## mat1a (S-adenosylmethionine synthase) in Danio rerio

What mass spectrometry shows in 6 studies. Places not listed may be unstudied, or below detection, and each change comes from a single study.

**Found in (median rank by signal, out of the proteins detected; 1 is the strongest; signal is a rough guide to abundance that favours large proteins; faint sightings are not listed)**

- liver [#31 of 3000 (2 studies, 10 to 52)]
- embryo [#250 of 1500 (1 study)]
- testis [#300 of 1100 (1 study)]
- gut [#200 of 480 (1 study)]
- PAC2 cells [#2300 of 6400 (1 study)]
- larval trunk [#2200 of 5700 (1 study)]

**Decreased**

- day 28 (late stationary phase) vs day 4 (early exponential phase) [zebrafish PAC2 embryonic cell line cultured cells]: 1.8-fold (n=3)